== Uncharacterized protein YML108W (YML108W) in Saccharomyces cerevisiae [Q03759] ==

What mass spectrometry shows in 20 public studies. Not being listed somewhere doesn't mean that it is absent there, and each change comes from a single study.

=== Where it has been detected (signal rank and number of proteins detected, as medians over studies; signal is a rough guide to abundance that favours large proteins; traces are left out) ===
cultured cells	rank 2000 of 3900 (20 studies, middle half 1500 to 2300)

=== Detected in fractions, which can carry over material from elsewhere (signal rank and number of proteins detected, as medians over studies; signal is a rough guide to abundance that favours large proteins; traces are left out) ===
cultured cells, cytosol	rank 770 of 2600 (1 study)

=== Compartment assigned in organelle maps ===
nucleus	yeast cells

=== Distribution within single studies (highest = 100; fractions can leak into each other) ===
fractions of cultured cells: cytosol 100, 12,000 g pellet 24, 3,000 g pellet 22, 24,000 g pellet 19, down to 1,000 g pellet 19

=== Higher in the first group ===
rrp6 deletion vs wild type, both naive [Saccharomyces cerevisiae BY4741 rrp6 deletion cells vs Saccharomyces cerevisiae BY4741 wild-type cells]: 1.6× (n=4)